## Nuclear pore-enriched fraction of human DLD-1 cells with auxin-degradable RanGAP1, untreated (label-free) (rows 1–377 of 2265)

RanGAP1 activates GTP hydrolysis by the transport GTPase Ran and, once SUMO-modified, binds RANBP2 on the cytoplasmic filaments of the nuclear pore. In these DLD-1 colorectal cancer cells endogenous RanGAP1 carries an auxin-inducible degron; this sample is from untreated cells. Nuclear pore-containing material was enriched by detergent and RNase extraction on the plate and elution with Empigen BB.

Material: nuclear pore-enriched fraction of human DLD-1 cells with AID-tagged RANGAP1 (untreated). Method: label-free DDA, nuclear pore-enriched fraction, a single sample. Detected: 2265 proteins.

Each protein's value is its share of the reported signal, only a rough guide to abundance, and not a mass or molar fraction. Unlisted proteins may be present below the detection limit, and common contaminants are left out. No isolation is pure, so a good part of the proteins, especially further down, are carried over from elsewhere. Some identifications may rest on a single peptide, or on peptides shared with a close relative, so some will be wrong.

symbol	description	abundance (%)	known location
PLEC	Plectin	6.5	cytoplasm and cytoskeleton
LMNA	Prelamin-A/C	4.4	nucleus and nucleoplasm
GAPDH	Glyceraldehyde-3-phosphate dehydrogenase	3.4	cytoplasm and cytosol
RCC2	Protein RCC2	2.8	nucleus and nucleolus
SFPQ	Splicing factor, proline- and glutamine-rich	2.6	nucleus and cytoplasm
DSP	Desmoplakin	2.2	cell junction and desmosome
NONO	Non-POU domain-containing octamer-binding protein	2	nucleus and nucleolus
PARP1	Poly [ADP-ribose] polymerase 1	2	chromosome and nucleus
LMNB1	Lamin-B1	1.7	nucleus
SPTBN1	Spectrin beta chain, non-erythrocytic 1	1.3	cytoplasm and cytoskeleton
FLNA	Filamin-A	1.3	cytoplasm and cell cortex
HNRNPL	Heterogeneous nuclear ribonucleoprotein L	1.2	nucleus and nucleoplasm
HNRNPC	Heterogeneous nuclear ribonucleoproteins C1/C2	1.1	nucleus
SPTAN1	Spectrin alpha chain, non-erythrocytic 1	1.1	cytoplasm and cytoskeleton
SEPTIN9	Septin-9	1.1	cytoplasm and cytoskeleton
AHNAK	Neuroblast differentiation-associated protein AHNAK	1	nucleus
LMNB2	Lamin-B2	0.99	nucleus
HNRNPA3	Heterogeneous nuclear ribonucleoprotein A3	0.97	nucleus
MAP4	Microtubule-associated protein 4	0.92	cytoplasm and cytoskeleton
DDX5	Probable ATP-dependent RNA helicase DDX5	0.84	nucleus and nucleolus
HNRNPU	Heterogeneous nuclear ribonucleoprotein U	0.81	nucleus and chromosome
HNRNPA2B1	Heterogeneous nuclear ribonucleoproteins A2/B1	0.81	nucleus and nucleoplasm
TPR	Nucleoprotein TPR	0.8	nucleus and nuclear pore complex
NOP56	Nucleolar protein 56	0.76	nucleus and nucleolus
SRRM2	Serine/arginine repetitive matrix protein 2	0.75	nucleus
NPM1	Nucleophosmin	0.71	nucleus and nucleolus
HNRNPA1	Heterogeneous nuclear ribonucleoprotein A1	0.69	nucleus and cytoplasm
LRWD1	Leucine-rich repeat and WD repeat-containing protein 1	0.68	nucleus and chromosome
HNRNPR	Heterogeneous nuclear ribonucleoprotein R	0.59	nucleus and microsome
SNRNP200	U5 small nuclear ribonucleoprotein 200 kDa helicase	0.58	nucleus
PRPF8	Pre-mRNA-processing-splicing factor 8	0.58	nucleus
SMCHD1	Structural maintenance of chromosomes flexible hinge domain-containing protein 1	0.58	chromosome
DDX17	Probable ATP-dependent RNA helicase DDX17	0.57	nucleus and nucleolus
ILF3	Interleukin enhancer-binding factor 3	0.55	nucleus and nucleolus
KHDRBS1	KH domain-containing, RNA-binding, signal transduction-associated protein 1	0.53	nucleus and cytoplasm
TUBB	Tubulin beta chain	0.52	cytoplasm and cytoskeleton
SYNCRIP	Heterogeneous nuclear ribonucleoprotein Q	0.49	cytoplasm and microsome
PSIP1	PC4 and SFRS1-interacting protein	0.43	nucleus
LIMA1	LIM domain and actin-binding protein 1	0.42	cytoplasm and cell junction
DDX21	Nucleolar RNA helicase 2	0.4	nucleus and nucleolus
FUS	RNA-binding protein FUS	0.39	nucleus
MISP	Mitotic interactor and substrate of PLK1	0.38	cell junction and focal adhesion
HMGB2	High mobility group protein B2	0.38	nucleus and chromosome
EFTUD2	116 kDa U5 small nuclear ribonucleoprotein component	0.37	nucleus
CORO1C	Coronin-1C	0.36	cell membrane and cell projection
DSG2	Desmoglein-2	0.36	cell membrane and cell junction
MCM3	DNA replication licensing factor MCM3	0.35	nucleus and chromosome
CORO1B	Coronin-1B	0.34	cytoplasm and cytoskeleton
PPIB	Peptidyl-prolyl cis-trans isomerase B	0.33	virion and endoplasmic reticulum
ACIN1	Apoptotic chromatin condensation inducer in the nucleus	0.33	nucleus and nucleoplasm
FLNB	Filamin-B	0.32	cytoplasm and cell cortex
HMGB1	High mobility group protein B1	0.32	nucleus and chromosome
PTBP1	Polypyrimidine tract-binding protein 1	0.31	nucleus
PPL	Periplakin	0.3	cell junction and desmosome
JUP	Junction plakoglobin	0.29	cell junction and adherens junction
PKP2	Plakophilin-2	0.28	nucleus and cell junction
RANBP2	E3 SUMO-protein ligase RanBP2	0.28	nucleus and nuclear pore complex
THOC2	THO complex subunit 2	0.28	nucleus and cytoplasm
CHD4	Chromodomain-helicase-DNA-binding protein 4	0.27	nucleus and cytoplasm
TOP2A	DNA topoisomerase 2-alpha	0.27	cytoplasm and nucleus
HNRNPA0	Heterogeneous nuclear ribonucleoprotein A0	0.27	nucleus
CORO1A	Coronin-1A	0.26	cytoplasm and cytoskeleton
PSPC1	Paraspeckle component 1	0.26	nucleus and nucleolus
RBM14	RNA-binding protein 14	0.26	nucleus and nucleolus
TCOF1	Treacle protein	0.26	nucleus and nucleolus
SMC3	Structural maintenance of chromosomes protein 3	0.25	nucleus and chromosome
SEPTIN11	Septin-11	0.25	cytoplasm and cytoskeleton
PPIA	Peptidyl-prolyl cis-trans isomerase A	0.25	cytoplasm and secreted
NOLC1	Nucleolar and coiled-body phosphoprotein 1	0.25	nucleus and nucleolus
MCM6	DNA replication licensing factor MCM6	0.25	nucleus and chromosome
SUB1	Activated RNA polymerase II transcriptional coactivator p15	0.24	nucleus
PRPF19	Pre-mRNA-processing factor 19	0.24	nucleus and nucleoplasm
SEPTIN7	Septin-7	0.24	cytoplasm and chromosome
TOP1	DNA topoisomerase 1	0.24	nucleus and nucleolus
MCM4	DNA replication licensing factor MCM4	0.23	nucleus and chromosome
ACTB	Actin, cytoplasmic 1	0.23	cytoplasm and cytoskeleton
BUB3	Mitotic checkpoint protein BUB3	0.23	nucleus and chromosome
TJP1	Tight junction protein 1	0.23	cell membrane and cell junction
SUPT16H	FACT complex subunit SPT16	0.22	nucleus and chromosome
ILF2	Interleukin enhancer-binding factor 2	0.22	nucleus and nucleolus
EWSR1	RNA-binding protein EWS	0.22	nucleus and cytoplasm
RALY	RNA-binding protein Raly	0.22	nucleus
HNRNPK	Heterogeneous nuclear ribonucleoprotein K	0.22	cytoplasm and nucleus
CRYZ	Quinone oxidoreductase	0.22	cytoplasm
NOP58	Nucleolar protein 58	0.22	nucleus and nucleolus
NUP133	Nuclear pore complex protein Nup133	0.21	nucleus and nuclear pore complex
SSRP1	FACT complex subunit SSRP1	0.21	nucleus and nucleolus
DEK	Protein DEK	0.21	nucleus
SRSF3	Serine/arginine-rich splicing factor 3	0.21	nucleus and cytoplasm
SMC1A	Structural maintenance of chromosomes protein 1A	0.21	nucleus and chromosome
SNRNP70	U1 small nuclear ribonucleoprotein 70 kDa	0.2	nucleus and nucleoplasm
DNMT1	DNA (cytosine-5)-methyltransferase 1	0.2	nucleus
MKI67	Proliferation marker protein Ki-67	0.2	chromosome and nucleus
PCNA	Proliferating cell nuclear antigen	0.2	nucleus
MCM2	DNA replication licensing factor MCM2	0.2	nucleus and chromosome
NUP210	Nuclear pore membrane glycoprotein 210	0.19	nucleus and nuclear pore complex
HCFC1	Host cell factor 1	0.19	cytoplasm and nucleus
NCL	Nucleolin	0.19	nucleus and nucleolus
RECQL	ATP-dependent DNA helicase Q1	0.19	nucleus
FBL	rRNA 2'-O-methyltransferase fibrillarin	0.19	nucleus and nucleolus
LAD1	Ladinin-1	0.18	secreted and extracellular space
CTTN	Src substrate cortactin	0.18	cytoplasm and cytoskeleton
EML4	Echinoderm microtubule-associated protein-like 4	0.18	cytoplasm and cytoskeleton
APEX1	DNA repair nuclease/redox regulator APEX1	0.18	nucleus and nucleolus
SEPTIN2	Septin-2	0.18	cytoplasm and cytoskeleton
MCM5	DNA replication licensing factor MCM5	0.18	nucleus and chromosome
ALDH18A1	Delta-1-pyrroline-5-carboxylate synthase	0.17	mitochondrion
NT5E	5'-nucleotidase	0.17	cell membrane
HSPA8	Heat shock cognate 71 kDa protein	0.17	cytoplasm and melanosome
TAF15	TATA-binding protein-associated factor 2N	0.17	nucleus and cytoplasm
WDR36	WD repeat-containing protein 36	0.17	
CNN3	Calponin-3	0.17	
SVIL	Supervillin	0.17	cell membrane and cytoplasm
ADD1	Alpha-adducin	0.17	cytoplasm and cytoskeleton
DHX9	ATP-dependent RNA helicase A	0.17	nucleus and nucleoplasm
RCC1	Regulator of chromosome condensation	0.16	nucleus and chromosome
PRPF40A	Pre-mRNA-processing factor 40 homolog A	0.16	nucleus
SAFB	Scaffold attachment factor B1	0.16	nucleus
MACF1	Microtubule-actin cross-linking factor 1, isoforms 1/2/3/4/5	0.16	cytoplasm and cytoskeleton
TBL3	Transducin beta-like protein 3	0.15	nucleus and nucleolus
DDX23	Probable ATP-dependent RNA helicase DDX23	0.15	nucleus and chromosome
NUP214	Nuclear pore complex protein Nup214	0.15	nucleus and nuclear pore complex
UBTF	Nucleolar transcription factor 1	0.15	nucleus and nucleolus
MCM7	DNA replication licensing factor MCM7	0.15	nucleus and chromosome
RAE1	mRNA export factor RAE1	0.15	cytoplasm and nucleus
TJP2	Tight junction protein 2	0.15	cell junction and adherens junction
CKAP4	Cytoskeleton-associated protein 4	0.15	endoplasmic reticulum and cell membrane
ALDOA	Fructose-bisphosphate aldolase A	0.14	cytoplasm and myofibril
LUZP1	Leucine zipper protein 1	0.14	cytoplasm and cytoskeleton
NUP98	Nuclear pore complex protein Nup98-Nup96	0.14	nucleus and nuclear pore complex
CRYBG1	Beta/gamma crystallin domain-containing protein 1	0.14	
HSPA5	Endoplasmic reticulum chaperone BiP	0.14	endoplasmic reticulum and melanosome
ARID1A	AT-rich interactive domain-containing protein 1A	0.14	nucleus
THOC1	THO complex subunit 1	0.14	nucleus and nucleoplasm
NUP93	Nuclear pore complex protein Nup93	0.14	nucleus and nuclear pore complex
MYH9	Myosin-9	0.14	cytoplasm and cytoskeleton
KTN1	Kinectin	0.14	endoplasmic reticulum
NUP153	Nuclear pore complex protein Nup153	0.13	nucleus and nuclear pore complex
DHX15	ATP-dependent RNA helicase DHX15	0.13	nucleus and nucleolus
MYO1C	Unconventional myosin-Ic	0.13	cytoplasm and nucleus
KIF2A	Kinesin-like protein KIF2A	0.13	cytoplasm and cytoskeleton
SMARCC1	SWI/SNF complex subunit SMARCC1	0.13	nucleus and cytoplasm
EIF2A	Eukaryotic translation initiation factor 2A	0.13	
RACK1	Small ribosomal subunit protein RACK1	0.13	cell membrane and cytoplasm
THRAP3	Thyroid hormone receptor-associated protein 3	0.13	nucleus and nucleoplasm
ABCF1	ATP-binding cassette sub-family F member 1	0.13	cytoplasm and nucleus
WDR3	WD repeat-containing protein 3	0.12	nucleus and nucleolus
SNRNP40	U5 small nuclear ribonucleoprotein 40 kDa protein	0.12	nucleus
RUVBL1	RuvB-like 1	0.12	nucleus and nucleoplasm
NUMA1	Nuclear mitotic apparatus protein 1	0.12	nucleus and nucleoplasm
RAD50	DNA repair protein RAD50	0.12	nucleus and chromosome
NUP160	Nuclear pore complex protein Nup160	0.12	nucleus and nuclear pore complex
MPRIP	Myosin phosphatase Rho-interacting protein	0.12	cytoplasm and cytoskeleton
UACA	Uveal autoantigen with coiled-coil domains and ankyrin repeats	0.12	nucleus and cytoplasm
RRP9	U3 small nucleolar RNA-interacting protein 2	0.12	nucleus and nucleolus
PWP2	Periodic tryptophan protein 2 homolog	0.12	nucleus and nucleolus
RBMX	RNA-binding motif protein, X chromosome	0.12	nucleus
TP53BP1	TP53-binding protein 1	0.12	nucleus and chromosome
SRRM1	Serine/arginine repetitive matrix protein 1	0.12	nucleus
SMARCA5	SWI/SNF-related matrix-associated actin-dependent regulator of chromatin subfamily A member 5	0.12	nucleus and chromosome
SF3B3	Splicing factor 3B subunit 3	0.12	nucleus
DDX3X	ATP-dependent RNA helicase DDX3X	0.12	cell membrane and nucleus
CPSF1	Cleavage and polyadenylation specificity factor subunit 1	0.11	nucleus and nucleoplasm
ACTG1	Actin, cytoplasmic 2	0.11	cytoplasm and cytoskeleton
RBBP4	Histone-binding protein RBBP4	0.11	nucleus and chromosome
MTHFD1	C-1-tetrahydrofolate synthase, cytoplasmic	0.11	cytoplasm
SF3B1	Splicing factor 3B subunit 1	0.11	nucleus
ACTR2	Actin-related protein 2	0.11	cytoplasm and cytoskeleton
RBM25	RNA-binding protein 25	0.11	nucleus and cytoplasm
ARPC1B	Actin-related protein 2/3 complex subunit 1B	0.11	cytoplasm and cytoskeleton
FKBP3	Peptidyl-prolyl cis-trans isomerase FKBP3	0.11	nucleus
RRBP1	Ribosome-binding protein 1	0.11	endoplasmic reticulum
RBBP7	Histone-binding protein RBBP7	0.11	nucleus
MAP1S	Microtubule-associated protein 1S	0.11	nucleus and cytoplasm
PDCD11	Protein RRP5 homolog	0.11	nucleus and nucleolus
DDX1	ATP-dependent RNA helicase DDX1	0.11	nucleus and cytoplasm
SF3B2	Splicing factor 3B subunit 2	0.11	nucleus
SUPT6H	Transcription elongation factor SPT6	0.11	nucleus
SMARCC2	SWI/SNF complex subunit SMARCC2	0.1	nucleus
TASOR2	Protein TASOR 2	0.1	
UHRF1	E3 ubiquitin-protein ligase UHRF1	0.1	nucleus
WDR43	WD repeat-containing protein 43	0.1	nucleus and nucleolus
SART1	U4/U6.U5 tri-snRNP-associated protein 1	0.1	nucleus
HSD17B4	Peroxisomal multifunctional enzyme type 2	0.1	peroxisome
ADNP	Activity-dependent neuroprotector homeobox protein	0.1	nucleus and chromosome
ADD3	Gamma-adducin	0.1	cytoplasm and cytoskeleton
MYO1B	Unconventional myosin-Ib	0.099	
HNRNPAB	Heterogeneous nuclear ribonucleoprotein A/B	0.099	nucleus and cytoplasm
EIF5B	Eukaryotic translation initiation factor 5B	0.097	cytoplasm
EPRS1	Bifunctional glutamate/proline--tRNA ligase	0.096	cytoplasm and cytosol
SMC5	Structural maintenance of chromosomes protein 5	0.096	nucleus and chromosome
NUP62	Nuclear pore glycoprotein p62	0.095	nucleus and nuclear pore complex
USP39	Ubiquitin carboxyl-terminal hydrolase 39	0.095	nucleus
SIPA1L1	Signal-induced proliferation-associated 1-like protein 1	0.094	cytoplasm and cytoskeleton
HNRNPD	Heterogeneous nuclear ribonucleoprotein D0	0.092	nucleus and cytoplasm
NUP205	Nuclear pore complex protein Nup205	0.092	nucleus and nuclear pore complex
TUBA1C	Tubulin alpha-1C chain	0.092	cytoplasm and cytoskeleton
PRPF6	Pre-mRNA-processing factor 6	0.091	nucleus and nucleoplasm
THOC5	THO complex subunit 5	0.09	nucleus and cytoplasm
CBX5	Chromobox protein homolog 5	0.09	nucleus and chromosome
PA2G4	Proliferation-associated protein 2G4	0.09	cytoplasm and nucleus
CD2AP	CD2-associated protein	0.09	cytoplasm and cytoskeleton
NUP188	Nucleoporin NUP188	0.09	nucleus and nuclear pore complex
RPSA	Small ribosomal subunit protein uS2	0.087	cell membrane and cytoplasm
LIG3	DNA ligase 3	0.087	mitochondrion and nucleus
HNRNPLL	Heterogeneous nuclear ribonucleoprotein L-like	0.085	
CAPZA1	F-actin-capping protein subunit alpha-1	0.085	cytoplasm and cytoskeleton
EZR	Ezrin	0.084	apical cell membrane and cell projection
SAFB2	Scaffold attachment factor B2	0.08	cytoplasm and nucleus
CAPZB	F-actin-capping protein subunit beta	0.08	cytoplasm and cytoskeleton
NAT10	RNA cytidine acetyltransferase	0.079	nucleus and nucleolus
ZNF638	Zinc finger protein 638	0.079	nucleus
FAM98B	Protein FAM98B	0.079	nucleus and cytoplasm
RNPS1	RNA-binding protein with serine-rich domain 1	0.079	nucleus and cytoplasm
DPYSL2	Dihydropyrimidinase-related protein 2	0.078	cytoplasm and cytosol
CDC5L	Cell division cycle 5-like protein	0.078	nucleus and cytoplasm
VRK1	Serine/threonine-protein kinase VRK1	0.078	nucleus and cytoplasm
PRKDC	DNA-dependent protein kinase catalytic subunit	0.077	nucleus and nucleolus
ZFR	Zinc finger RNA-binding protein	0.077	nucleus and cytoplasm
MDH2	Malate dehydrogenase, mitochondrial	0.077	mitochondrion
NUP54	Nucleoporin p54	0.077	nucleus and nuclear pore complex
MRE11	Double-strand break repair protein MRE11	0.076	nucleus and chromosome
WDR33	pre-mRNA 3' end processing protein WDR33	0.076	nucleus
SNW1	SNW domain-containing protein 1	0.076	nucleus
HDAC2	Histone deacetylase 2	0.076	nucleus and cytoplasm
PNN	Pinin	0.075	nucleus and cell junction
ACTL6A	Actin-like protein 6A	0.075	nucleus
ACTR3	Actin-related protein 3	0.074	cytoplasm and cytoskeleton
SMARCE1	SWI/SNF-related matrix-associated actin-dependent regulator of chromatin subfamily E member 1	0.073	nucleus
SAP18	Histone deacetylase complex subunit SAP18	0.073	nucleus and cytoplasm
PPP1R12A	Protein phosphatase 1 regulatory subunit 12A	0.073	cytoplasm and cytoskeleton
NUP88	Nuclear pore complex protein Nup88	0.072	nucleus and nuclear pore complex
DDB1	DNA damage-binding protein 1	0.07	cytoplasm and nucleus
SEH1L	Nucleoporin SEH1	0.07	chromosome and centromere
MTREX	Exosome RNA helicase MTR4	0.07	nucleus and nucleoplasm
NOP2	28S rRNA (cytosine(4447)-C(5))-methyltransferase	0.07	nucleus and nucleolus
RANGAP1	Ran GTPase-activating protein 1	0.067	cytoplasm and nucleus
PDS5B	Sister chromatid cohesion protein PDS5 homolog B	0.067	nucleus
WDR5	WD repeat-containing protein 5	0.065	nucleus
DKC1	H/ACA ribonucleoprotein complex subunit DKC1	0.065	nucleus and nucleolus
NUP107	Nuclear pore complex protein Nup107	0.065	nucleus and nuclear pore complex
LGALS8	Galectin-8	0.064	cytoplasmic vesicle and cytoplasm
AFDN	Afadin	0.064	cell junction and adherens junction
THOC6	THO complex subunit 6	0.064	nucleus
KDM1A	Lysine-specific histone demethylase 1A	0.064	nucleus and chromosome
SMC6	Structural maintenance of chromosomes protein 6	0.063	nucleus and chromosome
SMARCA4	SWI/SNF-related matrix-associated actin-dependent regulator of chromatin subfamily A member 4	0.063	nucleus
RFC1	Replication factor C subunit 1	0.063	nucleus
BCLAF1	Bcl-2-associated transcription factor 1	0.063	cytoplasm and nucleus
CEBPZ	CCAAT/enhancer-binding protein zeta	0.063	nucleus
NUP155	Nuclear pore complex protein Nup155	0.062	nucleus and nuclear pore complex
NUP58	Nucleoporin p58/p45	0.062	nucleus and nuclear pore complex
MYO1D	Unconventional myosin-Id	0.062	cytoplasm and perikaryon
CPSF6	Cleavage and polyadenylation specificity factor subunit 6	0.061	nucleus and nucleoplasm
CHAMP1	Chromosome alignment-maintaining phosphoprotein 1	0.061	nucleus and chromosome
GATAD2A	Transcriptional repressor p66-alpha	0.061	nucleus and chromosome
LMO7	LIM domain only protein 7	0.06	
SEC13	Protein SEC13 homolog	0.06	cytoplasmic vesicle and copii-coated vesicle membrane
FIP1L1	Pre-mRNA 3'-end-processing factor FIP1	0.059	nucleus
HDAC1	Histone deacetylase 1	0.059	nucleus
RTCB	RNA-splicing ligase RtcB homolog	0.058	nucleus and cytoplasm
PKM	Pyruvate kinase PKM	0.058	cytoplasm and nucleus
CIRBP	Cold-inducible RNA-binding protein	0.058	nucleus and nucleoplasm
UTP4	U3 small nucleolar RNA-associated protein 4 homolog	0.058	nucleus and nucleolus
SEPTIN8	Septin-8	0.058	cytoplasm and cytoskeleton
POF1B	Protein POF1B	0.057	cell junction and tight junction
DNM2	Dynamin-2	0.056	cytoplasm and cytoskeleton
CCN1	CCN family member 1	0.056	secreted
PLRG1	Pleiotropic regulator 1	0.056	nucleus
NUP37	Nucleoporin Nup37	0.056	chromosome and centromere
RBM15	RNA-binding protein 15	0.056	nucleus and nucleoplasm
BAIAP2L1	BAR/IMD domain-containing adapter protein 2-like 1	0.055	cytoplasm and cytoskeleton
PRDX1	Peroxiredoxin-1	0.055	cytoplasm and melanosome
ABLIM1	Actin-binding LIM protein 1	0.055	cytoplasm and cytoskeleton
ZNF207	BUB3-interacting and GLEBS motif-containing protein ZNF207	0.055	nucleus and chromosome
FARSB	Phenylalanine--tRNA ligase beta subunit	0.054	cytoplasm
YLPM1	YLP motif-containing protein 1	0.054	nucleus
POLR1A	DNA-directed RNA polymerase I subunit RPA1	0.054	nucleus and nucleolus
SMU1	WD40 repeat-containing protein SMU1	0.054	cytoplasm and nucleus
SEPTIN10	Septin-10	0.054	cytoplasm and cytoskeleton
CSTF1	Cleavage stimulation factor subunit 1	0.053	nucleus
THOC3	THO complex subunit 3	0.053	nucleus
CSRP1	Cysteine and glycine-rich protein 1	0.053	nucleus
GRHL2	Grainyhead-like protein 2 homolog	0.053	nucleus and membrane
MTA2	Metastasis-associated protein MTA2	0.053	nucleus
BRD2	Bromodomain-containing protein 2	0.052	nucleus and chromosome
TPX2	Targeting protein for Xklp2	0.052	nucleus and cytoplasm
MAP7	Ensconsin	0.052	cytoplasm and perinuclear region
XRCC1	DNA repair protein XRCC1	0.052	nucleus and chromosome
NUP43	Nucleoporin Nup43	0.051	chromosome and centromere
METAP1	Methionine aminopeptidase 1	0.051	cytoplasm
CGN	Cingulin	0.051	cell junction and tight junction
SUPT5H	Transcription elongation factor SPT5	0.051	nucleus
KIF2C	Kinesin-like protein KIF2C	0.05	cytoplasm and cytoskeleton
MYL6	Myosin light polypeptide 6	0.05	
EXOSC10	Exosome complex component 10	0.049	cytoplasm and nucleus
SF3A1	Splicing factor 3A subunit 1	0.049	nucleus
POGZ	Pogo transposable element with ZNF domain	0.049	nucleus and chromosome
NXF1	Nuclear RNA export factor 1	0.049	nucleus and nucleoplasm
MPHOSPH10	U3 small nucleolar ribonucleoprotein protein MPP10	0.049	nucleus and nucleolus
PBRM1	Protein polybromo-1	0.049	nucleus
SERBP1	SERPINE1 mRNA-binding protein 1	0.049	cytoplasm and nucleus
PRPF4	U4/U6 small nuclear ribonucleoprotein Prp4	0.049	nucleus
TUBA4A	Tubulin alpha-4A chain	0.049	cytoplasm and cytoskeleton
CDC42BPB	Serine/threonine-protein kinase MRCK beta	0.048	cytoplasm and cell membrane
PCNT	Pericentrin	0.047	cytoplasm and cytoskeleton
SON	Protein SON	0.047	nucleus
ARPC1A	Actin-related protein 2/3 complex subunit 1A	0.047	cytoplasm and cytoskeleton
TMPO	c("Lamina-associated polypeptide 2, isoforms beta/gamma	0.047	
PLEKHA5	Pleckstrin homology domain-containing family A member 5	0.047	cytoplasm
ACTN4	Alpha-actinin-4	0.046	nucleus and cytoplasm
GTF3C4	General transcription factor 3C polypeptide 4	0.046	nucleus
MORC2	ATPase MORC2	0.046	nucleus and cytoplasm
AKAP9	A-kinase anchor protein 9	0.046	Golgi and cytoplasm
WDR82	WD repeat-containing protein 82	0.045	nucleus and chromosome
EEF1A1	Elongation factor 1-alpha 1	0.045	cytoplasm and nucleus
HEATR1	HEAT repeat-containing protein 1	0.045	nucleus and nucleolus
PUF60	Poly(U)-binding-splicing factor PUF60	0.045	nucleus
NOL11	Nucleolar protein 11	0.045	nucleus and nucleolus
TAF5	Transcription initiation factor TFIID subunit 5	0.045	nucleus
FEN1	Flap endonuclease 1	0.044	nucleus and nucleolus
CLIP2	CAP-Gly domain-containing linker protein 2	0.044	cytoplasm and cytoskeleton
UTP15	U3 small nucleolar RNA-associated protein 15 homolog	0.044	nucleus and nucleolus
SND1	Staphylococcal nuclease domain-containing protein 1	0.043	cytoplasm and nucleus
WDR75	WD repeat-containing protein 75	0.043	nucleus and nucleolus
RBBP6	E3 ubiquitin-protein ligase RBBP6	0.043	nucleus and nucleolus
RBM26	RNA-binding protein 26	0.043	
CENPF	Centromere protein F	0.043	cytoplasm and perinuclear region
EEF1A2	Elongation factor 1-alpha 2	0.043	endoplasmic reticulum
RBM39	RNA-binding protein 39	0.042	nucleus
RAD21	Double-strand-break repair protein rad21 homolog	0.042	nucleus and chromosome
PDLIM5	PDZ and LIM domain protein 5	0.042	postsynaptic density and presynapse
NIP7	60S ribosome subunit biogenesis protein NIP7 homolog	0.042	nucleus and nucleolus
FAT1	Protocadherin Fat 1	0.041	cell membrane and nucleus
MED1	Mediator of RNA polymerase II transcription subunit 1	0.041	nucleus
RPL4	Large ribosomal subunit protein uL4	0.041	cytoplasm
PRSS23	Serine protease 23	0.041	secreted
RPS3A	Small ribosomal subunit protein eS1	0.041	cytoplasm and nucleus
IK	Protein Red	0.041	nucleus and nucleoplasm
GTF3C1	General transcription factor 3C polypeptide 1	0.041	nucleus
DDX46	Probable ATP-dependent RNA helicase DDX46	0.041	nucleus and cajal body
GTF3C2	General transcription factor 3C polypeptide 2	0.04	nucleus
IARS1	Isoleucine--tRNA ligase, cytoplasmic	0.04	cytoplasm and cytosol
RUVBL2	RuvB-like 2	0.04	nucleus and nucleoplasm
RIF1	Telomere-associated protein RIF1	0.04	nucleus and chromosome
DBNL	Drebrin-like protein	0.039	cytoplasm and cytoskeleton
TUBB3	Tubulin beta-3 chain	0.039	cytoplasm and cytoskeleton
ZMYM2	Zinc finger MYM-type protein 2	0.039	nucleus
NUP35	Nucleoporin NUP35	0.039	nucleus and nuclear pore complex
MED14	Mediator of RNA polymerase II transcription subunit 14	0.039	nucleus
PPP1R10	Serine/threonine-protein phosphatase 1 regulatory subunit 10	0.039	nucleus and chromosome
PHF3	PHD finger protein 3	0.038	
PCBP1	Poly(rC)-binding protein 1	0.038	nucleus and cytoplasm
NBN	Nibrin	0.038	nucleus and chromosome
TCERG1	Transcription elongation regulator 1	0.038	nucleus
RAD23B	UV excision repair protein RAD23 homolog B	0.038	nucleus and cytoplasm
WDR1	WD repeat-containing protein 1	0.038	cytoplasm and cytoskeleton
RNF20	E3 ubiquitin-protein ligase BRE1A	0.037	nucleus
AATF	Protein AATF	0.037	nucleus and nucleolus
TMEM209	Transmembrane protein 209	0.037	membrane and nucleus
FLOT1	Flotillin-1	0.037	cell membrane and endosome
FAM83H	Protein FAM83H	0.037	cytoplasm and cytoskeleton
BMS1	Ribosome biogenesis protein BMS1 homolog	0.037	nucleus and nucleolus
DYNC1H1	Cytoplasmic dynein 1 heavy chain 1	0.036	cytoplasm and cytoskeleton
PKP3	Plakophilin-3	0.036	nucleus and cell junction
NSD3	Histone-lysine N-methyltransferase NSD3	0.036	nucleus and chromosome
GDF15	Growth/differentiation factor 15	0.036	secreted
H1-5	Histone H1.5	0.036	nucleus and chromosome
SSBP1	Single-stranded DNA-binding protein, mitochondrial	0.036	mitochondrion
CPSF2	Cleavage and polyadenylation specificity factor subunit 2	0.036	nucleus
PNKP	Bifunctional polynucleotide phosphatase/kinase	0.036	nucleus and chromosome
RING1	E3 ubiquitin-protein ligase RING1	0.036	nucleus
MED12	Mediator of RNA polymerase II transcription subunit 12	0.036	nucleus
MPHOSPH8	M-phase phosphoprotein 8	0.035	nucleus and chromosome
UBAP2L	Ubiquitin-associated protein 2-like	0.035	nucleus and chromosome
DNAJA3	DnaJ homolog subfamily A member 3, mitochondrial	0.035	mitochondrion and cytoplasm
MLLT3	Protein AF-9	0.035	nucleus and chromosome

Plectin, lamin A/C, GAPDH, RCC2 and SFPQ lead the list, with microtubule proteins MAP4 and tubulin beta also prominent, consistent with cytoskeleton retained in a crude detergent-insoluble fraction. The basket nucleoporin TPR is among the abundant proteins.